## Protein content of human PANC-1 pancreatic cancer cells carrying a NUP98-targeting guide RNA, DMSO-treated (1 to 559 of 8387)

PANC-1 pancreatic cancer cells were engineered with a CRISPR guide RNA targeting NUP98, a nucleoporin that forms part of the nuclear pore complex and helps control transport between nucleus and cytoplasm. These cells received only DMSO vehicle and serve as the reference for PRLX-93936 treatment in this background. Whole cells were lysed, digested and measured by label-free data-independent mass spectrometry.

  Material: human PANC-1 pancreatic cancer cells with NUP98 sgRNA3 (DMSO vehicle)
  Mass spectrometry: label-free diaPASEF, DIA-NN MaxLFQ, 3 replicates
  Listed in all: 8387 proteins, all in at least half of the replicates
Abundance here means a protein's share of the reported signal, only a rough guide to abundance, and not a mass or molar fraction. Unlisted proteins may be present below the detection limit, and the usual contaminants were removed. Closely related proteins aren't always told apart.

gene	share (%)
VIM	0.48
PPIA	0.46
H4C1	0.43
GAPDH	0.41
HSPE1	0.35
TUBB3	0.34
ACTG1	0.34
H2BC14	0.34
PFN1	0.34
ANXA2	0.32
KRT8	0.32
YWHAE	0.31
H2AC20	0.31
CFL1	0.31
ENO1	0.31
HSP90AB1	0.3
RAN	0.29
PKM	0.29
ACTN4	0.29
LGALS1	0.27
PRDX1	0.27
TMSB4X	0.27
AHNAK	0.26
TUBA1C	0.26
RPS27A	0.26
HSPD1	0.25
TUBB	0.25
NME2	0.25
HSPA8	0.25
RPS18	0.24
H1-4	0.24
ALDOA	0.24
KRT19	0.24
HNRNPA2B1	0.23
H1-5	0.23
MIF	0.22
RPS16	0.22
SLC25A6	0.22
RPS4X	0.21
EEF1G	0.21
RPS10	0.21
EEF2	0.2
RPLP1	0.2
NAP1L1	0.2
PGK1	0.2
KRT18	0.2
MSN	0.19
HNRNPA1	0.19
HNRNPK	0.19
LDHB	0.19
H2AC21	0.18
NPM1	0.18
TPI1	0.18
RPL7	0.18
LDHA	0.18
TUBB6	0.18
H3C1	0.18
HNRNPD	0.18
HSPB1	0.17
LAMP2	0.17
EEF1D	0.17
NCL	0.17
MYL6	0.17
RPL22	0.17
EIF4A1	0.17
RPL27A	0.16
MDH2	0.16
CLIC1	0.16
YWHAZ	0.16
HNRNPC	0.16
NOLC1	0.16
RPLP2	0.16
PTGES3	0.15
VCP	0.15
HMGB1	0.15
FAU	0.15
YWHAQ	0.15
CCT2	0.15
VDAC2	0.15
P4HB	0.15
RPS9	0.15
EIF5A	0.15
EZR	0.15
CTPS1	0.14
PAFAH1B2	0.14
TXN	0.14
ANXA1	0.14
LMNA	0.14
TUBB4B	0.14
RPS13	0.14
RPL4	0.14
EEF1B2	0.14
CD44	0.14
RPS7	0.14
RPL15	0.14
RPS3A	0.14
RPS25	0.14
ATP5F1B	0.14
CAPZA1	0.14
HNRNPU	0.14
RPS6	0.13
TAGLN2	0.13
PGAM1	0.13
PSMC4	0.13
HNRNPAB	0.13
GANAB	0.13
RAB1B	0.13
KPNB1	0.13
HSP90AA1	0.13
MYH9	0.13
PABPC1	0.13
TKT	0.13
HSPA1A	0.13
PRDX6	0.13
STIP1	0.12
TUBB4A	0.12
FSCN1	0.12
RPL23A	0.12
G6PD	0.12
ANXA5	0.12
SLC25A4	0.12
RPL19	0.12
CALR	0.12
GPI	0.12
PCBP1	0.12
SYNCRIP	0.12
RPL6	0.12
S100A6	0.12
RPL14	0.12
RAP1B	0.12
RPS8	0.12
PPIB	0.12
HSPA5	0.12
XRCC6	0.12
RPL11	0.12
RPS3	0.12
GDI2	0.12
PCBP2	0.12
RPL7A	0.12
SRSF3	0.12
HSPA9	0.12
FBL	0.12
RPSA	0.12
SLC25A3	0.11
PSAP	0.11
VBP1	0.11
CCT8	0.11
DDX5	0.11
HNRNPDL	0.11
RPL12	0.11
RPS20	0.11
CCT3	0.11
RPS12	0.11
RPL3	0.11
RPL24	0.11
RPL13	0.11
TUBA4A	0.11
GSTO1	0.11
TPM1	0.11
CTSD	0.11
UGDH	0.11
FUS	0.11
STMN1	0.11
FASN	0.11
STOML2	0.11
IPO4	0.1
PDIA3	0.1
MATR3	0.1
GLRX3	0.1
VDAC1	0.1
RPL38	0.1
COX6B1	0.1
PTBP1	0.1
H2AZ1	0.1
PPA1	0.1
RPS19	0.1
PSME2	0.1
RPLP0	0.1
HNRNPA3	0.1
SET	0.1
YWHAB	0.099
DDX39B	0.098
YBX1	0.098
CRABP2	0.098
RPL18A	0.098
LRPPRC	0.098
PRDX5	0.097
RTN4	0.097
CANX	0.097
VCL	0.097
CCT5	0.096
H3-3A	0.096
CLTC	0.096
TRIM28	0.096
RPL9	0.095
ERH	0.095
RPL26	0.095
RNH1	0.095
PHB2	0.095
RPL18	0.095
ECH1	0.095
H2BC20P	0.095
ATP5F1A	0.095
SLC25A5	0.095
SERPINH1	0.094
DSTN	0.094
RPS14	0.094
MDH1	0.094
ARF1	0.094
RPS15A	0.094
IPO7	0.093
TPM4	0.093
RPS21	0.093
RPL31	0.092
RPL27	0.092
RPL23	0.092
HNRNPH1	0.092
SUMO2	0.091
RPS24	0.091
S100A10	0.09
RPL35A	0.09
PDLIM1	0.089
LXN	0.089
RACK1	0.088
ATIC	0.088
CCT4	0.088
RPS27L	0.088
RPL28	0.088
RPS5	0.087
RAB10	0.087
PYGB	0.087
AGR2	0.086
HSP90B1	0.086
RPL30	0.085
RUVBL1	0.085
EIF4E	0.085
EIF4H	0.085
SNRPD3	0.085
U2AF2	0.085
XRCC5	0.084
EIF5	0.084
YWHAG	0.084
CAP1	0.084
NME1	0.084
GSTP1	0.083
MYL12B	0.082
PHPT1	0.082
PGD	0.082
AHCY	0.082
DDOST	0.082
SRSF4	0.081
PPP1CB	0.081
RPL17	0.081
PRPS1	0.081
RPS11	0.081
RBBP7	0.081
FLNB	0.081
DBI	0.081
PSMA1	0.081
HNRNPM	0.081
RBM3	0.08
DDX3X	0.08
SOD1	0.08
SNRPE	0.079
TALDO1	0.079
UBA1	0.079
EIF3K	0.079
PARK7	0.079
CCT6A	0.078
TFRC	0.078
RPS2	0.078
TCP1	0.078
RPL36	0.076
EIF4G2	0.076
HNRNPL	0.075
SAR1A	0.075
RPS29	0.075
MTPN	0.075
HNRNPF	0.075
ELOB	0.074
PRDX3	0.074
ITGB1	0.073
RPL10A	0.073
PDIA6	0.073
SNRPB	0.073
RPS28	0.073
RBMX	0.073
EIF3A	0.073
CAND1	0.072
FABP5	0.072
APRT	0.072
EEF1A2	0.071
NACA	0.071
RPL35	0.071
EIF3L	0.071
S100A4	0.07
PTMA	0.07
LRRC59	0.07
RPL21	0.07
RAB7A	0.07
RPL8	0.07
TUFM	0.07
ANP32A	0.069
CAVIN1	0.068
FLNA	0.068
TARS1	0.068
NUDC	0.068
TXNDC5	0.067
PDIA4	0.066
NDUFA13	0.066
PSMD7	0.066
NONO	0.066
AKT2	0.066
H3-7	0.066
DHX9	0.066
DDX21	0.066
PAICS	0.065
PA2G4	0.065
FKBP4	0.065
PLS3	0.065
RPL32	0.065
HSPH1	0.065
UBE2V1	0.065
NAP1L4	0.065
RCC1	0.064
GARS1	0.064
PSMA6	0.064
DARS1	0.064
CYCS	0.064
EIF4A3	0.063
GCN1	0.063
AK2	0.063
RPS27	0.063
HPRT1	0.063
CD59	0.063
ATP5PO	0.063
MAPRE1	0.063
CCT7	0.063
MACROH2A1	0.063
EIF6	0.063
DDX46	0.063
PLEC	0.062
SFPQ	0.062
PFN2	0.062
PRKCSH	0.062
RRP12	0.062
RAB1A	0.062
S100A11	0.062
ARHGDIA	0.062
CALM1	0.061
RPS17	0.061
RPL5	0.061
SSR1	0.061
HPCAL1	0.061
MYOF	0.061
ANP32B	0.06
TOMM22	0.06
RUVBL2	0.06
ILF3	0.06
RPN1	0.06
FKBP1A	0.06
HSPA4	0.059
SRSF10	0.059
ECHS1	0.059
ILF2	0.059
RANBP1	0.059
EPRS1	0.059
NDUFAB1	0.059
MT-CO2	0.059
CS	0.059
PFKP	0.058
RPL7L1	0.058
SFN	0.058
PHB1	0.058
PEBP1	0.058
SEPTIN9	0.058
AIMP2	0.058
EIF3B	0.057
SSB	0.057
LAP3	0.057
DYNLL1	0.057
CUTA	0.057
ATP5MF	0.057
IQGAP1	0.057
RPL10	0.057
G3BP1	0.057
CAPNS1	0.057
ALYREF	0.057
FAF2	0.056
AARS1	0.056
TPM3	0.056
JPT1	0.056
OLA1	0.056
BTF3	0.056
CACYBP	0.056
ADK	0.056
SRSF2	0.056
TBCA	0.056
PHGDH	0.055
GRHPR	0.055
IGF2BP3	0.055
TPT1	0.055
SPTAN1	0.055
SQOR	0.054
KHDRBS1	0.054
MTHFD1	0.054
DUT	0.054
CRIP1	0.054
CYB5B	0.054
CBX3	0.053
KPNA2	0.053
EIF3F	0.053
AHNAK2	0.053
SRP9	0.053
SND1	0.053
ARPC4	0.053
HINT1	0.052
SH3BGRL3	0.052
EIF3C	0.052
C1QBP	0.052
TPD52L2	0.052
GSN	0.052
TXNDC17	0.052
BANF1	0.052
EMD	0.052
ACAT1	0.052
SRP14	0.052
PCNA	0.052
RPS23	0.052
RPS15	0.052
VARS1	0.051
HMGB3	0.051
RPA3	0.051
ST13	0.051
B2M	0.051
PRPF19	0.051
DLD	0.051
SF1	0.051
TUBAL3	0.05
RHOA	0.05
HSD17B10	0.05
EIF2S3	0.05
SRM	0.05
WDR1	0.05
PDCD6IP	0.05
GART	0.049
NDUFS8	0.049
SSBP1	0.049
ACTN1	0.049
TLN1	0.049
CAPZB	0.049
HNRNPH3	0.049
UBE2N	0.049
ETF1	0.049
CTTN	0.049
FKBP2	0.049
HYOU1	0.048
PSMA7	0.048
PAFAH1B3	0.048
OAT	0.048
GDI1	0.048
FUBP1	0.048
PFDN2	0.048
OTUB1	0.048
CYB5R3	0.047
CSE1L	0.047
NSFL1C	0.047
PRKDC	0.047
U2AF1	0.047
CAPZA2	0.047
ACTR3	0.047
COPB1	0.047
IMMT	0.047
DDX17	0.046
HARS1	0.046
YARS1	0.046
PSMB1	0.046
PSMA4	0.046
RPL34	0.046
PRPF8	0.046
COX4I1	0.046
ESD	0.046
TMPO	0.046
PPP6R3	0.045
GLO1	0.045
ATP2A2	0.045
PSMB2	0.045
PLIN3	0.045
RPL29	0.045
PFDN6	0.045
EIF3I	0.045
CNDP2	0.044
CDV3	0.044
ASNS	0.044
SRSF1	0.044
EIF1	0.044
PGRMC1	0.044
CMPK1	0.044
RPL13A	0.044
HLA-A	0.044
XPO1	0.044
EIF3E	0.043
SEPTIN2	0.043
SNU13	0.043
DDT	0.043
SERBP1	0.043
IDH2	0.043
IMPDH2	0.043
HADHA	0.043
UBE2D3	0.043
EIF3J	0.043
NEDD8	0.043
PSMD2	0.043
SNRPG	0.043
APEX1	0.043
CEP104	0.042
UAP1	0.042
ACTR2	0.042
SUB1	0.042
SRSF9	0.042
PEPD	0.042
PDCD5	0.042
IPO5	0.042
MCM2	0.042
PCMT1	0.042
COTL1	0.042
RPS26	0.042
NSDHL	0.042
ANXA7	0.042
TBRG4	0.042
EIF3M	0.042
RAB11B	0.041
RPF2	0.041
SNRNP200	0.041
NARS1	0.041
NOP58	0.041
ARPC3	0.041
RARS1	0.041
CKB	0.041
EIF4B	0.041
EIF3D	0.041
SEPTIN7	0.041
VAPA	0.041
PSMD3	0.041
HIGD2A	0.041
DYNC1H1	0.041
SQSTM1	0.04
NPEPPS	0.04
LGALS3	0.04
IARS2	0.04
DDAH1	0.04
SLC3A2	0.04
EFTUD2	0.04
PIK3CB	0.04
BSG	0.04
AKAP12	0.04
PSMA5	0.04
HMGA1	0.04
GNAI2	0.04

The most abundant proteins are typical of a cultured cell line: vimentin, cyclophilin A, GAPDH, histones, tubulins, cofilin, profilin and glycolytic enzymes.